## Oryza sativa Os01g0375200 protein (Os01g0375200)

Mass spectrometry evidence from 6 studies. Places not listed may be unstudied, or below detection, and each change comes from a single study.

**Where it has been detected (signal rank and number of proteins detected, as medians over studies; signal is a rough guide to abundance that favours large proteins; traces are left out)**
* seedling — no. 450 of 4200 (1 study)
* seed — no. 840 of 6000 (1 study)
* leaf — no. 1000 of 7700 (4 studies, 280 to 1600)
* shoot (Oryza sativa with Rhizoctonia solani) — no. 780 of 4300 (1 study)
* shoot — no. 830 of 4300 (1 study)

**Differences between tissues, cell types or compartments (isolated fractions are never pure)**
* seed vs leaf, in Oryza sativa: 2.4-fold lower (n=3)